Cysteine (entries 1 to 162 of 325)

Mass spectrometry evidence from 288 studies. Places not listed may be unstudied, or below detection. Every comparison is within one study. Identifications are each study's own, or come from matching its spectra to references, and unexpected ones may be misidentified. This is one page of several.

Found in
- blood plasma (Homo sapiens); 37 studies
- liver (Mus musculus); 16 studies
- blood serum (Homo sapiens); 12 studies
- blood plasma (Mus musculus); 11 studies
- blood serum (Mus musculus); 11 studies
- urine (Homo sapiens); 7 studies
- feces (Homo sapiens); 6 studies
- kidney (Mus musculus); 6 studies
- lung (Mus musculus); 6 studies
- heart (Mus musculus); 5 studies
- liver (Rattus norvegicus); 5 studies
- cultured cells (Escherichia coli); 4 studies
- liver (Homo sapiens); 4 studies
- red blood cells (Homo sapiens); 4 studies
- MDA-MB-231 cells (Homo sapiens); 4 studies
- brain (Mus musculus); 4 studies
- bone marrow-derived macrophages (Mus musculus); 4 studies
- skeletal muscle (Mus musculus); 4 studies
- spleen (Mus musculus); 4 studies
- cultured cells (Saccharomyces cerevisiae); 4 studies
- MCF7 cells (Homo sapiens); 3 studies
- hippocampus (Rattus norvegicus); 3 studies
- blood plasma (Rattus norvegicus); 3 studies
- skeletal muscle (Bos taurus); 2 studies
- whole body (Drosophila melanogaster); 2 studies
- blood (Homo sapiens); 2 studies
- PC-3 cells (Homo sapiens); 2 studies
- left ventricle (Homo sapiens); 2 studies
- platelets (Homo sapiens); 2 studies
- HEK293T cells (Homo sapiens); 2 studies
- embryo (Hordeum vulgare); 2 studies
- leaf (Lactuca sativa); 2 studies
- cecal contents (Mus musculus); 2 studies
- urine (Mus musculus); 2 studies
- peritoneal macrophages (Mus musculus); 2 studies
- microglia (Mus musculus); 2 studies
- small intestine (Mus musculus); 2 studies
- infected red blood cells (Plasmodium falciparum with Homo sapiens); 2 studies
- heart (Rattus norvegicus); 2 studies
- right ventricle (Rattus norvegicus); 2 studies
- bulb (Allium sativum); 1 study
- whole animal (Aphaenogaster picea); 1 study
- shoot (Arabidopsis thaliana); 1 study
- cultured cells (Beauveria bassiana); 1 study
- blood serum (Bos taurus); 1 study
- blood plasma (Bos taurus); 1 study
- uterine fluid (Bos taurus); 1 study
- hypocotyl explant (Brassica napus); 1 study
- cultured cells (Breviolum minutum); 1 study
- whole animal (Caenorhabditis elegans); 1 study
- cultured cells (Candida albicans); 1 study
- duodenum (Canis lupus familiaris); 1 study
- ileum (Canis lupus familiaris); 1 study
- blood serum (Canis lupus familiaris); 1 study
- MDCK cells (Canis lupus familiaris); 1 study
- edible part (Capsicum annuum); 1 study
- mother bulb (Corydalis yanhusuo); 1 study
- son bulb (Corydalis yanhusuo); 1 study
- liver (Danio rerio); 1 study
- head (Drosophila melanogaster); 1 study
- larva (Duponchelia fovealis); 1 study
- larva (Duponchelia fovealis with Beauveria bassiana); 1 study
- feces (Felis catus); 1 study
- edible part (Fragaria x ananassa); 1 study
- fruit (Fragaria x ananassa); 1 study
- cultured cells (Haemophilus influenzae); 1 study
- SNU-668 cells (Homo sapiens); 1 study
- pancreas (Homo sapiens); 1 study
- MDA-MB-468 cells (Homo sapiens); 1 study
- scalp (Homo sapiens); 1 study
- AML cell lines (Homo sapiens); 1 study
- prostate (Homo sapiens); 1 study
- HT-29 cells (Homo sapiens); 1 study
- HepG2 cells (Homo sapiens); 1 study
- K562 cells (Homo sapiens); 1 study
- blood serum (Homo sapiens with Plasmodium falciparum); 1 study
- fibroblasts (Homo sapiens); 1 study
- OVCAR-8 cells (Homo sapiens); 1 study
- NCI/ADR-RES cells (Homo sapiens); 1 study
- melanoma xenograft tumor (Homo sapiens with Mus musculus); 1 study
- saliva (Homo sapiens); 1 study
- CAR T cells (Homo sapiens); 1 study
- induced neurons (Homo sapiens); 1 study
- hPSC-derived Schwann cells (Homo sapiens); 1 study
- fallopian tube epithelial cells (Homo sapiens); 1 study
- ovarian cancer cells (Homo sapiens); 1 study
- BIN-67 cells (Homo sapiens); 1 study
- A375 cells (Homo sapiens); 1 study
- cerebellum (Homo sapiens); 1 study
- inferior temporal gyrus (Homo sapiens); 1 study
- prostate tumor xenograft (Homo sapiens with Mus musculus); 1 study
- multiple myeloma cells (Homo sapiens); 1 study
- peripheral blood mononuclear cells (Homo sapiens); 1 study
- tumor-associated myeloid cells (Homo sapiens); 1 study
- rectal tumor (Homo sapiens); 1 study
- cortical organoids (Homo sapiens); 1 study
- cerebrospinal fluid (Homo sapiens); 1 study
- tear fluid (Homo sapiens); 1 study
- BT-474 cells (Homo sapiens); 1 study
- MDA-MB-453 cells (Homo sapiens); 1 study
- HT-1080 cells (Homo sapiens); 1 study
- iPSC-derived cardiomyocytes (Homo sapiens); 1 study
- MIA PaCa-2 cells (Homo sapiens); 1 study
- HEK293 cells (Homo sapiens); 1 study
- SEM cells (Homo sapiens); 1 study
- red blood cells (Homo sapiens with Babesia divergens); 1 study
- IMR-90 cells (Homo sapiens); 1 study
- A-498 cells (Homo sapiens); 1 study
- UMRC-2 cells (Homo sapiens); 1 study
- UMRC-6 cells (Homo sapiens); 1 study
- A549 cells (Homo sapiens); 1 study
- U2OS cells (Homo sapiens); 1 study
- right ventricle (Homo sapiens); 1 study
- shoot (Hordeum vulgare); 1 study
- liver (Macaca fascicularis); 1 study
- blood serum (Macaca fascicularis); 1 study
- hepatic portal vein serum (Macaca fascicularis); 1 study
- blood plasma (Macaca mulatta); 1 study
- juvenile (Metacarcinus magister); 1 study
- blood plasma (Mirounga angustirostris); 1 study
- cultured cells (Mortierella alpina); 1 study
- duodenum content (Mus musculus); 1 study
- bone marrow (Mus musculus); 1 study
- hindbrain (Mus musculus); 1 study
- induced pluripotent stem cells (Mus musculus); 1 study
- embryonic stem cells (Mus musculus); 1 study
- cecal contents (Mus musculus with Clostridioides difficile); 1 study
- CD8+ T cells (Mus musculus); 1 study
- blood serum (Mus musculus with Pseudomonas aeruginosa); 1 study
- blood (Mus musculus); 1 study
- feces (Mus musculus); 1 study
- kidney cortex (Mus musculus); 1 study
- quadriceps muscle (Mus musculus); 1 study
- small intestine contents (Mus musculus); 1 study
- cecal contents (Mus musculus with Clostridium sporogenes); 1 study
- feces (Mus musculus with Clostridium sporogenes); 1 study
- soft tissue sarcoma (Mus musculus); 1 study
- intestinal organoids (Mus musculus); 1 study
- cecal contents (Mus musculus with Bacteroides thetaiotaomicron with Clostridium sporogenes with Escherichia coli); 1 study
- cecal contents (Mus musculus with Bacteroides thetaiotaomicron with Clostridium sporogenes with Escherichia coli with Clostridioides difficile); 1 study
- cecal contents (Mus musculus with Anaerostipes sp.); 1 study
- cecal contents (Mus musculus with Citrobacter portucalensis); 1 study
- feces (Mus musculus with Anaerostipes sp.); 1 study
- feces (Mus musculus with Citrobacter portucalensis); 1 study
- urine (Mus musculus with Anaerostipes sp.); 1 study
- urine (Mus musculus with Citrobacter portucalensis); 1 study
- blood plasma (Mus musculus with Plasmodium chabaudi); 1 study
- macrophages (Mus musculus); 1 study
- macrophages (Mus musculus with Homo sapiens); 1 study
- peritoneal macrophages (Mus musculus with Homo sapiens); 1 study
- stress erythroid progenitors (Mus musculus); 1 study
- duodenum (Mus musculus); 1 study
- colon (Mus musculus); 1 study
- skeletal muscle (tibialis anterior) (Mus musculus); 1 study
- skeletal muscle (upper arm) (Mus musculus); 1 study
- 4T1 cells (Mus musculus); 1 study
- cecum (Mus musculus with Escherichia coli); 1 study
- cecum (Mus musculus); 1 study
- hematopoietic stem and progenitor cells (Mus musculus); 1 study
- heart ventricle (Mus musculus); 1 study
- subcutaneous adipose tissue (Mus musculus); 1 study
- cerebral cortex (Mus musculus); 1 study